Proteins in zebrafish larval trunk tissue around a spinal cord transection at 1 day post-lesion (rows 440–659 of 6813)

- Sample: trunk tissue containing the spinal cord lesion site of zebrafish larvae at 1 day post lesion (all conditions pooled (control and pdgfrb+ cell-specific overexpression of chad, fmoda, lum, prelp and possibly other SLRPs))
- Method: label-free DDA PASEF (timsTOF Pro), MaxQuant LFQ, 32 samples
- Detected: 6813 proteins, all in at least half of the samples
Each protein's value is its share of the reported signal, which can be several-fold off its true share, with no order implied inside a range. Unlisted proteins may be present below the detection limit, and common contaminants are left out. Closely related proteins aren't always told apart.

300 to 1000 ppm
symbol	name
A0A2R8RWG9	Uncharacterized protein
a2ml	Alpha-2-macroglobulin-like
abracl	Costars family protein ABRACL
acadvl	Acyl-CoA dehydrogenase very long chain
actn1	Actinin, alpha 1
actr1	Actin-related protein 1, centractin
adh5	S-(hydroxymethyl)glutathione dehydrogenase
adsl	Adenylosuccinate lyase
adss1	Adenylosuccinate synthetase isozyme 1
afp4	Antifreeze protein type IV
ago3a	Protein argonaute-3
aifm1	Apoptosis-inducing factor mitochondrion-associated 1
aldh7a1	Aldehyde dehydrogenase (NAD(+))
aldh9a1a	4-trimethylaminobutyraldehyde dehydrogenase A
anp32a	Acidic leucine-rich nuclear phosphoprotein 32 family member A
anp32e	Acidic leucine-rich nuclear phosphoprotein 32 family member E
anxa1a	Annexin
anxa5b	Annexin
apoeb	Apolipoprotein Eb
arfrp1	ADP-ribosylation factor-related protein 1
atp1a2a	Sodium/potassium-transporting ATPase subunit alpha
atp5d	ATP synthase F1 subunit delta
banf1	Barrier-to-autointegration factor
cand1	Cullin-associated and neddylation-dissociated 1
capza1a	F-actin-capping protein subunit alpha
cct3	T-complex protein 1 subunit gamma
cct6a	Chaperonin-containing TCP1, subunit 6A (zeta 1)
cct7	T-complex protein 1 subunit eta
cct8	CCT-theta
cdc42	Cell division control protein 42 homolog
cdc42l	Cell division control protein 42 homolog
cdh17	Cadherin 17, LI cadherin (liver-intestine)
ces2	Carboxylic ester hydrolase
cmn	Calymmin
cndp2	Carnosine dipeptidase 2
cnp	2,3-cyclic nucleotide 3 phosphodiesterase
col6a2	Collagen, type VI, alpha 2
col6a3	Collagen, type VI, alpha 3
col9a1b	Collagen, type IX, alpha 1b
cox6c	Cytochrome c oxidase subunit 6C
cox7a2a	Cytochrome c oxidase subunit 7A2a
cox7a2l	Cytochrome c oxidase subunit 7A2-like, mitochondrial
crbn	Protein cereblon
ctsba	Cathepsin B
ctsd	Cathepsin D
cyb5r1	NADH-cytochrome b5 reductase
ddx39ab	RNA helicase
ddx49	RNA helicase
dlat	Acetyltransferase component of pyruvate dehydrogenase complex
dlst	Dihydrolipoyllysine-residue succinyltransferase component of 2-oxoglutarate dehydrogenase complex, mitochondrial
echs1	Enoyl CoA hydratase, short chain, 1, mitochondrial
eef2l2	Eukaryotic translation elongation factor 2b
eif2s3	Eukaryotic translation initiation factor 2 subunit 3
eif4a1a	RNA helicase
fbl	Fibrillarin
fbxo2	F-box only protein 2
gcat	Glycine C-acetyltransferase
gcc1	GRIP and coiled-coil domain-containing 1
gfap	Glial fibrillary acidic protein
gnai2a	Guanine nucleotide binding protein (G protein), alpha inhibiting activity polypeptide 2
gnb1b	Gnb1l protein
gpia	Glucose-6-phosphate isomerase
gsnb	Actin-depolymerizing factor
hbbe3	Hemoglobin beta embryonic-3
hibadhb	3-hydroxyisobutyrate dehydrogenase
hmgb2b	High mobility group box 2b
hnrnpk	Heterogeneous nuclear ribonucleoprotein K
hsd17b10	Hsd17b10 protein
hspa9	75 kDa glucose-regulated protein
hspg2	Heparan sulfate proteoglycan 2
igf2bp3	Insulin-like growth factor 2 mRNA-binding protein 3
immt	MICOS complex subunit MIC60
ldha	L-lactate dehydrogenase A chain
lmnb1	Lamin B1
lrpprc	Leucine-rich pentatricopeptide repeat-containing
lrrc8da	Leucine-rich repeat-containing 8 VRAC subunit Da
matn3b	Matrilin-3b
myl12.1	Myosin, light chain 12, genome duplicate 1
myo18ab	Myosin XVIIIAb
ndufc2	NADH dehydrogenase [ubiquinone] 1 subunit C2
nelfb	Negative elongation factor complex member B
npm1a	Nucleophosmin
pa2g4a	Novel protein similar to human proliferation-associated 2G4 protein (PA2G4)
pabpc1a	Polyadenylate-binding protein 1A
pdia4	Protein disulfide-isomerase A4
pdia6	Protein disulfide-isomerase A6
pfkma	ATP-dependent 6-phosphofructokinase
pfn2	Profilin
phb2a	Prohibitin
pkma	Pyruvate kinase
pleca	Plectin a
ppp1cb	Serine/threonine-protein phosphatase
prdx4	Peroxiredoxin 4
prdx5	Peroxiredoxin-5
psmb1	Proteasome subunit beta type-1
psmb4	Proteasome subunit beta
psmc3	Proteasome 26S subunit, ATPase 3
psmc4	26S proteasome AAA-ATPase subunit RPT3
psmd1	26S proteasome non-ATPase regulatory subunit 1
psmd14	26S proteasome regulatory subunit RPN11
pycr1b	Pyrroline-5-carboxylate reductase
rap1b	Ras-related protein Rap-1b
rhoab/rhoac/rhoaa	Rho-related GTP-binding protein RhoA-B
rpl13	Large ribosomal subunit protein eL13
rpl23	Large ribosomal subunit protein uL14
rpl26	ATPase H+ transporting V0 subunit e1
rpl30	60S ribosomal protein L30
rpl5a	Ribosomal protein L5a
rpn2	Dolichyl-diphosphooligosaccharide--protein glycosyltransferase subunit 2
rps27.2	40S ribosomal protein S27
sh3bgr	SH3 domain-binding glutamate-rich protein
si:ch211-113a14.18	Histone H1
si:ch73-366l1.5	FILIA-N KH-like domain-containing protein
si:ch73-64e16.2	Immunoglobulin superfamily, member 10
snd1	Staphylococcal nuclease domain-containing protein 1
sptbn5	Spectrin, beta, non-erythrocytic 5
ssr4	Signal sequence receptor subunit delta
supt6h	Transcription elongation factor SPT6
tcp1	CCT-alpha
tgm2b	Tgm2b protein
tln1	Talin 1
tnnt2e	Troponin T2e, cardiac
tuba8l	Tubulin alpha chain
tuba8l2	Tubulin alpha chain
uba1	Ubiquitin-like modifier-activating enzyme 1
unc45b	Protein unc-45 homolog B
usp5	Ubiquitin carboxyl-terminal hydrolase
vapb	VAMP (vesicle-associated membrane protein)-associated protein B and C
vim	Vimentin
vps4b	Vesicle-fusing ATPase
ywhabl	Tyrosine 3-monooxygenase/tryptophan 5-monooxygenase activation protein, beta polypeptide-like
zgc:110843	Uncharacterized protein LOC541492
zgc:162944	Uncharacterized protein LOC569993
zgc:65894	Tubulin beta chain

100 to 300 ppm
gene	name
acadl	Long-chain specific acyl-CoA dehydrogenase, mitochondrial
adss2	Adenylosuccinate synthetase isozyme 2
agr1	Ag1
anxa11b	Annexin
atp5ib	ATP synthase subunit e, mitochondrial
atp6v1ba	Vacuolar proton pump subunit B
cactin	Splicing factor Cactin
capn3b	Calpain-3
cast	Calpain inhibitor
cpne1	Copine I
cst14a.2	Cystatin 14a, tandem duplicate 2
cst14b.1	Cystatin 14b, tandem duplicate 1
dmd	Dystrophin
eef1db	Elongation factor-1, delta, b
eif4a3	Eukaryotic initiation factor 4A-III
eif4h	Eukaryotic translation initiation factor 4H
epdl2	Ependymin-like 2
eprs	Glutamyl-tRNA synthetase
fbp1b	Fructose-bisphosphatase
fbp2	Fructose-bisphosphatase
flncb	Filamin C, gamma b (actin-binding protein 280)
gamt	Guanidinoacetate N-methyltransferase
gapdh-2	Glyceraldehyde-3-phosphate dehydrogenase 2
hcfc1a	Host cell factor C1a
hmgb2a	High mobility group box 2a
hnrnpa1a	Heterogeneous nuclear ribonucleoprotein A1a
hnrpl	Heterogeneous nuclear ribonucleoprotein L
ilf2	Interleukin enhancer-binding factor 2 homolog
ilf3	Interleukin enhancer-binding factor 3 homolog
jupa	Junction plakoglobin
klhl41b	Kelch-like protein 41b
kpnb1	Karyopherin (importin) beta 1
kpnb3	Karyopherin (importin) beta 3
lgals2a	Galectin
lmf2b	Lipase maturation factor
lyz	Lysozyme
map1sa	Microtubule-associated protein 1Sa
mccc2	Methylcrotonoyl-CoA carboxylase 2 (beta)
micos13	MICOS complex subunit MIC13
murcb	Caveolae-associated protein 4b
myh11a	Myosin, heavy chain 11a, smooth muscle
ndufa10	NADH dehydrogenase [ubiquinone] 1 alpha subcomplex subunit 10, mitochondrial
ndufab1a	Acyl carrier protein
ndufb10	Complex I-PDSW
ndufb5	Complex I-SGDH
nipsnap2	Protein NipSnap homolog 2
ogn	Mimecan
ola1	Obg-like ATPase 1
optc	Opticin
park7	Parkinson disease protein 7 homolog
pcna	Proliferating cell nuclear antigen
pgd	6-phosphogluconate dehydrogenase, decarboxylating
polr2l	DNA-directed RNA polymerases I, II, and III subunit RPABC5
ppa1b	Inorganic diphosphatase
ppp2r1a	Protein phosphatase 2, regulatory subunit A, beta a
psma5	Proteasome subunit alpha type
psmb5	Proteasome subunit beta
ptpn11b	Protein-tyrosine-phosphatase
pvalb3	Parvalbumin 3
rcc2	Protein RCC2 homolog
sars1	Serine--tRNA ligase, cytoplasmic
sdhb	Succinate dehydrogenase [ubiquinone] iron-sulfur subunit, mitochondrial
sdprb	Caveolae-associated protein 2b
serbp1a	SERPINE1 mRNA binding protein 1
serpinh1a	Collagen-binding protein
serpinh1b	Collagen-binding protein
sfpq	Splicing factor proline/glutamine-rich
si:ch211-266g18.10	Triadin
si:dkey-108k21.21	Si:dkey-108k21.21
tardbpl	TAR DNA-binding protein 43
tnni1c	Troponin I, skeletal, slow c
tpt1	Translationally-controlled tumor protein homolog
tyr	Tyrosinase
ube2na	Ube2n protein
uqcrb	Cytochrome b-c1 complex subunit 7
usp10	Ubiquitin carboxyl-terminal hydrolase
utp20	UTP20 small subunit processome component
vcanb	Versican b
vcla	Metavinculin
vimr2	Vimentin-related 2
vtg5	Phosvitin
vwa2	Uncharacterized protein
xirp2a	Xin actin-binding repeat-containing 2a
xirp2b	Xin actin-binding repeat-containing 2b
zgc:163061	Histone H1
zgc:171759	Histone H2B